Title: PS 18:2_22:0

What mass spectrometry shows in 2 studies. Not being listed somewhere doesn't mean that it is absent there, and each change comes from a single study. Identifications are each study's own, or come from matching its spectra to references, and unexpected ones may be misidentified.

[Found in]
• bulb (Allium sativum); 1 study
• tongue (Homo sapiens); 1 study
• leaf (Lactuca sativa); 1 study
• fruit (Malus domestica); 1 study